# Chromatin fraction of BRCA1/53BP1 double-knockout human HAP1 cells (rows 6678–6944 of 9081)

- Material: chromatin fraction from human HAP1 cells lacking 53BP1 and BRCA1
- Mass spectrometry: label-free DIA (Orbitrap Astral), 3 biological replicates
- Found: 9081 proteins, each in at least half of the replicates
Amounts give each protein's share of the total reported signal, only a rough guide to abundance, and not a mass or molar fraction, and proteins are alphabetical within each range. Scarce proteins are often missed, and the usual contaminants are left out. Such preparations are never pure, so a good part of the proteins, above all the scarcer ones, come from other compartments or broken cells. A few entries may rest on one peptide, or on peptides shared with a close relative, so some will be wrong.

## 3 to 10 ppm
- ACTMAP – Actin maturation protease
- APBA3 – Amyloid-beta A4 precursor protein-binding family A member 3
- ARHGAP4 – Rho GTPase-activating protein 4
- C18orf21 – UPF0711 protein C18orf21
- COMMD9 – COMM domain-containing protein 9
- DGAT1 – Diacylglycerol O-acyltransferase 1
- DUSP11 – RNA/RNP complex-1-interacting phosphatase
- FASTK – Fas-activated serine/threonine kinase
- FBXO6 – F-box only protein 6
- FKBP14 – Peptidyl-prolyl cis-trans isomerase FKBP14
- FNIP1 – Folliculin-interacting protein 1
- FPGT – Fucose-1-phosphate guanylyltransferase
- FZR1 – Fizzy-related protein homolog
- GPR108 – Protein GPR108
- HMX3 – Homeobox protein HMX3
- ISL1/ISL2 – Insulin gene enhancer protein ISL-1
- KDM4C – Lysine-specific demethylase 4C
- MAPT – Microtubule-associated protein tau
- MON1B – Vacuolar fusion protein MON1 homolog B
- MPHOSPH9 – M-phase phosphoprotein 9
- MTMR6 – Phosphatidylinositol-3,5-bisphosphate 3-phosphatase MTMR6
- NOCT – Nocturnin
- PLEKHG4 – Puratrophin-1
- PNKP – Bifunctional polynucleotide phosphatase/kinase
- PPIP5K2 – Inositol hexakisphosphate and diphosphoinositol-pentakisphosphate kinase 2
- PRNP – Major prion protein
- PSMG4 – Proteasome assembly chaperone 4
- RAB20 – Ras-related protein Rab-20
- RAB42 – Ras-related protein Rab-42
- RXRA – Retinoic acid receptor RXR-alpha
- SEL1L3 – Protein sel-1 homolog 3
- SEPTIN3 – Neuronal-specific septin-3
- SINHCAF – SIN3-HDAC complex-associated factor
- SLC19A2 – Thiamine transporter 1
- SLC35G1 – Solute carrier family 35 member G1
- TMEM68 – DGAT1/2-independent enzyme synthesizing storage lipids
- TRIM65 – E3 ubiquitin-protein ligase TRIM65
- TSPAN33 – Tetraspanin-33
- VAMP8 – Vesicle-associated membrane protein 8
- ZC2HC1A – Zinc finger C2HC domain-containing protein 1A
- ZC4H2 – Zinc finger C4H2 domain-containing protein
- ZNF319 – Zinc finger protein 319
- ZNFX1 – NFX1-type zinc finger-containing protein 1

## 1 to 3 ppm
- AADAT – Kynurenine/alpha-aminoadipate aminotransferase, mitochondrial
- ADGRA3 – Adhesion G protein-coupled receptor A3
- AFF1 – AF4/FMR2 family member 1
- AGO1/AGO3 – Protein argonaute-1
- AHDC1 – Transcription factor Gibbin
- ALG14 – UDP-N-acetylglucosamine transferase subunit ALG14
- ALG3 – Dol-P-Man:Man(5)GlcNAc(2)-PP-Dol alpha-1,3-mannosyltransferase
- APBA2 – Amyloid-beta A4 precursor protein-binding family A member 2
- APEX2 – DNA-(apurinic or apyrimidinic site) endonuclease 2
- AREL1 – Apoptosis-resistant E3 ubiquitin protein ligase 1
- ARFGAP3 – ADP-ribosylation factor GTPase-activating protein 3
- ARFIP2 – Arfaptin-2
- ARHGAP8 – Rho GTPase-activating protein 8
- ARHGEF6 – Rho guanine nucleotide exchange factor 6
- ASB1 – Ankyrin repeat and SOCS box protein 1
- ASH1L – Histone-lysine N-methyltransferase ASH1L
- ATP6V0C – V-type proton ATPase 16 kDa proteolipid subunit c
- AVL9 – Late secretory pathway protein AVL9 homolog
- AXIN1 – Axin-1
- BCAP29 – B-cell receptor-associated protein 29
- BCHE – Cholinesterase
- BLOC1S5 – Biogenesis of lysosome-related organelles complex 1 subunit 5
- BPGM – Bisphosphoglycerate mutase
- C1orf122 – Uncharacterized protein C1orf122
- CAMKK2 – Calcium/calmodulin-dependent protein kinase kinase 2
- CAPN7 – Calpain-7
- CDC37L1 – Hsp90 co-chaperone Cdc37-like 1
- CDC42EP3 – Cdc42 effector protein 3
- CDKN3 – Cyclin-dependent kinase inhibitor 3
- CECR2 – Chromatin remodeling regulator CECR2
- CELSR1 – Cadherin EGF LAG seven-pass G-type receptor 1
- CHD6 – Chromodomain-helicase-DNA-binding protein 6
- CHKA – Choline kinase alpha
- CHTF18 – Chromosome transmission fidelity protein 18 homolog
- CLK2 – Dual specificity protein kinase CLK2
- CLYBL – Citramalyl-CoA lyase, mitochondrial
- COBL – Protein cordon-bleu
- COL18A1 – Collagen alpha-1(XVIII) chain
- CPNE7 – Copine-7
- CRCP – DNA-directed RNA polymerase III subunit RPC9
- CRYL1 – Lambda-crystallin homolog
- CTDNEP1 – CTD nuclear envelope phosphatase 1
- CTSL – Procathepsin L
- CUL7 – Cullin-7
- DCAF10 – DDB1- and CUL4-associated factor 10
- DEPDC1B – DEP domain-containing protein 1B
- DGKZ – Diacylglycerol kinase zeta
- DHRSX – Polyprenol dehydrogenase
- DIS3L – DIS3-like exonuclease 1
- DNAJB2 – DnaJ homolog subfamily B member 2
- DNAJC16 – DnaJ homolog subfamily C member 16
- DNAJC6 – Auxilin
- DONSON – Protein downstream neighbor of Son
- DPH1 – 2-(3-amino-3-carboxypropyl)histidine synthase subunit 1
- DUS1L – tRNA-dihydrouridine(16/17) synthase [NAD(P)(+)]-like
- DYNLL2 – Dynein light chain 2, cytoplasmic
- EDEM2 – ER degradation-enhancing alpha-mannosidase-like protein 2
- EFNB3 – Ephrin-B3
- EFR3B – Protein EFR3 homolog B
- ELOVL5 – Very long chain fatty acid elongase 5
- EMILIN3 – EMILIN-3
- EML2 – Echinoderm microtubule-associated protein-like 2
- EOGT – EGF domain-specific O-linked N-acetylglucosamine transferase
- EOLA1/EOLA2 – Protein EOLA1
- EPG5 – Ectopic P granules protein 5 homolog
- ESAM – Endothelial cell-selective adhesion molecule
- EXPH5 – Exophilin-5
- FAM118B – Protein FAM118B
- FAM241B – Protein FAM241B
- FANCA – Fanconi anemia group A protein
- FANCB – Fanconi anemia group B protein
- FAS – Tumor necrosis factor receptor superfamily member 6
- FBXO21 – F-box only protein 21
- FBXO33 – F-box only protein 33
- FBXW9 – F-box/WD repeat-containing protein 9
- FER – Tyrosine-protein kinase Fer
- FGFR2/FGFR3 – Fibroblast growth factor receptor 2
- FRMD6 – FERM domain-containing protein 6
- FRRS1 – Ferric-chelate reductase 1
- FSTL1 – Follistatin-related protein 1
- GALNT12 – Polypeptide N-acetylgalactosaminyltransferase 12
- GAS2L3 – GAS2-like protein 3
- GIT2 – ARF GTPase-activating protein GIT2
- GMEB2 – Glucocorticoid modulatory element-binding protein 2
- GPANK1 – G patch domain and ankyrin repeat-containing protein 1
- GPBP1 – Vasculin
- GYG2 – Glycogenin-2
- GZF1 – GDNF-inducible zinc finger protein 1
- HOXB4 – Homeobox protein Hox-B4
- IFT22 – Intraflagellar transport protein 22 homolog
- IFT81 – Intraflagellar transport protein 81 homolog
- INA – Alpha-internexin
- INO80D – INO80 complex subunit D
- ITGB1BP1 – Integrin beta-1-binding protein 1
- ITPRIP – Inositol 1,4,5-trisphosphate receptor-interacting protein
- KCMF1 – E3 ubiquitin-protein ligase KCMF1
- KHK – Ketohexokinase
- KIF1C – Kinesin-like protein KIF1C
- KLF13 – Krueppel-like factor 13
- KLF3/KLF12 – Krueppel-like factor 3
- LARP6 – La-related protein 6
- LEF1 – Lymphoid enhancer-binding factor 1
- LIMK1 – LIM domain kinase 1
- LMCD1 – LIM and cysteine-rich domains protein 1
- MAP3K21 – Mitogen-activated protein kinase kinase kinase 21
- MAP9 – Microtubule-associated protein 9
- MCRIP2 – MAPK regulated corepressor interacting protein 2
- MDK – Midkine
- MEIOC – Meiosis-specific coiled-coil domain-containing protein MEIOC
- MERTK – Tyrosine-protein kinase Mer
- METTL21A – Protein N-lysine methyltransferase METTL21A
- METTL26 – Methyltransferase-like 26
- MFSD9 – Major facilitator superfamily domain-containing protein 9
- MINK1 – Misshapen-like kinase 1
- MRM2 – rRNA methyltransferase 2, mitochondrial
- MSRB2 – Methionine-R-sulfoxide reductase B2, mitochondrial
- MT-ND1 – NADH-ubiquinone oxidoreductase chain 1
- MTRR – Methionine synthase reductase
- MZT2B/MZT2A – Mitotic-spindle organizing protein 2B
- NAF1 – H/ACA ribonucleoprotein complex non-core subunit NAF1
- NANP – N-acylneuraminate-9-phosphatase
- NARF/CIAO3 – Nuclear prelamin A recognition factor
- NCOA2 – Nuclear receptor coactivator 2
- NEK2 – Serine/threonine-protein kinase Nek2
- NEK7/NEK6 – Serine/threonine-protein kinase Nek7
- NFKBIA – NF-kappa-B inhibitor alpha
- NIBAN1 – Protein Niban 1
- NKIRAS2 – NF-kappa-B inhibitor-interacting Ras-like protein 2
- NOL4L – Nucleolar protein 4-like
- NR5A2 – Nuclear receptor subfamily 5 group A member 2
- NRBP2 – Nuclear receptor-binding protein 2
- NUDT6 – Nucleoside diphosphate-linked moiety X motif 6
- OPLAH – 5-oxoprolinase
- OSBP2 – Oxysterol-binding protein 2
- OSER1 – Oxidative stress-responsive serine-rich protein 1
- OVCA2 – Esterase OVCA2
- PACC1 – Proton-activated chloride channel
- PAPOLG – Poly(A) polymerase gamma
- PAQR4 – Progestin and adipoQ receptor family member 4
- PASK – PAS domain-containing serine/threonine-protein kinase
- PDK2 – [Pyruvate dehydrogenase (acetyl-transferring)] kinase isozyme 2, mitochondrial
- PEX7 – Peroxisomal targeting signal 2 receptor
- PFKFB2/PFKFB3 – 6-phosphofructo-2-kinase/fructose-2,6-bisphosphatase 2
- PIGN – GPI ethanolamine phosphate transferase 1
- PKNOX1 – Homeobox protein PKNOX1
- PLEKHA8 – Pleckstrin homology domain-containing family A member 8
- POC5 – Centrosomal protein POC5
- PPFIBP2 – Liprin-beta-2
- PPTC7 – Protein phosphatase PTC7 homolog
- PRDM15 – PR domain zinc finger protein 15
- PSMB10 – Proteasome subunit beta type-10
- PTGR2 – Prostaglandin reductase 2
- QPRT – Nicotinate-nucleotide pyrophosphorylase [carboxylating]
- RAB28 – Ras-related protein Rab-28
- RAB39A – Ras-related protein Rab-39A
- RABEP2 – Rab GTPase-binding effector protein 2
- RAD51AP1 – RAD51-associated protein 1
- RASAL2 – Ras GTPase-activating protein nGAP
- RASSF7 – Ras association domain-containing protein 7
- RBBP8 – DNA endonuclease RBBP8
- RBSN – Rabenosyn-5
- REEP3 – Receptor expression-enhancing protein 3
- RILPL1 – RILP-like protein 1
- RNF34 – E3 ubiquitin-protein ligase RNF34
- RPS6KB1 – Ribosomal protein S6 kinase beta-1
- RTTN – Rotatin
- SASH1 – SAM and SH3 domain-containing protein 1
- SBF2 – Myotubularin-related protein 13
- SCRN2 – Secernin-2
- SELENOK – Selenoprotein K
- SKA2 – Spindle and kinetochore-associated protein 2
- SLC25A40 – Mitochondrial glutathione transporter SLC25A40
- SLC30A3 – Probable proton-coupled zinc antiporter SLC30A3
- SMARCAL1 – SWI/SNF-related matrix-associated actin-dependent regulator of chromatin subfamily A-like protein 1
- SMIM8 – Small integral membrane protein 8
- SMPD2 – Sphingomyelin phosphodiesterase 2
- SNAPC1 – snRNA-activating protein complex subunit 1
- SNRNP35 – U11/U12 small nuclear ribonucleoprotein 35 kDa protein
- SNX29 – Sorting nexin-29
- SNX7 – Sorting nexin-7
- SOX13 – Transcription factor SOX-13
- SOX5 – Transcription factor SOX-5
- SPA17 – Sperm surface protein Sp17
- SRF – Serum response factor
- ST3GAL6 – Type 2 lactosamine alpha-2,3-sialyltransferase
- STAMBPL1 – AMSH-like protease
- STK38 – Serine/threonine-protein kinase 38
- STK38L – Serine/threonine-protein kinase 38-like
- SYNGR1 – Synaptogyrin-1
- TAFAZZIN – Tafazzin
- TC2N – Tandem C2 domains nuclear protein
- TLCD3A – TLC domain-containing protein 3A
- TMEM62 – Transmembrane protein 62
- TNFAIP8 – Tumor necrosis factor alpha-induced protein 8
- TPRG1L – Tumor protein p63-regulated gene 1-like protein
- TPRKB – EKC/KEOPS complex subunit TPRKB
- TRIM16/TRIM16L – Tripartite motif-containing protein 16
- TSC1 – Hamartin
- TSC2 – Tuberin
- TSC22D1 – TSC22 domain family protein 1
- TSKU – Tsukushi
- TUSC1 – Tumor suppressor candidate gene 1 protein
- TUT7 – Terminal uridylyltransferase 7
- TYW3 – tRNA wybutosine-synthesizing protein 3 homolog
- UBTD1 – Ubiquitin domain-containing protein 1
- UCP1 – Mitochondrial brown fat uncoupling protein 1
- URM1 – Ubiquitin-related modifier 1
- USP30 – Ubiquitin carboxyl-terminal hydrolase 30
- USP31 – Ubiquitin carboxyl-terminal hydrolase 31
- UST – Uronyl 2-sulfotransferase
- UXS1 – UDP-glucuronic acid decarboxylase 1
- WDR17 – WD repeat-containing protein 17
- WDR37 – WD repeat-containing protein 37
- WDSUB1 – WD repeat, SAM and U-box domain-containing protein 1
- WRN – Bifunctional 3'-5' exonuclease/ATP-dependent helicase WRN
- YAF2 – YY1-associated factor 2
- ZBTB20 – Zinc finger and BTB domain-containing protein 20
- ZFTRAF1 – Zinc finger TRAF-type-containing protein 1
- ZFYVE26 – Zinc finger FYVE domain-containing protein 26
- ZNF121 – Zinc finger protein 121
- ZNF143 – Zinc finger protein 143
- ZNF608 – Zinc finger protein 608
- ZNF709 – Zinc finger protein 709
- ZNF768 – Zinc finger protein 768